## TG 22:6_40:7

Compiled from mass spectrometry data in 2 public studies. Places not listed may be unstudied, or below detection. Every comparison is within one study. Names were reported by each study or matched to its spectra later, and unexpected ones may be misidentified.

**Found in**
liver (Mus musculus) [1 study]
liver tumor (Mus musculus) [1 study]

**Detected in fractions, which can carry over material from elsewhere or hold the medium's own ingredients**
SH-SY5Y cells, endolysosomes (Homo sapiens) [1 study]

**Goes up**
high fat diet vs control diet, both PBS injected, in liver of adult male C57BL/6N mice: 8.3-fold (n=4)